## HK2 (Hexokinase), Gallus gallus [A0A1D5PEV5]

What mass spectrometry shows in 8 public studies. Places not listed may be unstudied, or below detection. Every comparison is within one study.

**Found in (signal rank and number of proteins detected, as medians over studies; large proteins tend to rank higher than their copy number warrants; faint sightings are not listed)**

- embryonic fibroblasts: #350 of 2300 (1 study)
- chondrogenic micromass culture: #760 of 5900 (1 study)
- midbrain: #1200 of 5800 (1 study)
- bursa of Fabricius (Gallus gallus with Reticuloendotheliosis virus): #1400 of 5600 (1 study)
- liver: #2100 of 5300 (1 study)
- brain: #3500 of 6300 (1 study)
- DT40 cells: #4100 of 6100 (1 study)

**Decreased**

- day 6 vs day 1 of chondrogenic culture [chondrogenic micromass cultures from chicken embryonic limb bud chondroprogenitor cells]: 1.8x (n=3)

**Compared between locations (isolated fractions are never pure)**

- migrasomes (collagen) vs cell body [Gallus gallus embryo cells]: 2.6x lower (n=3)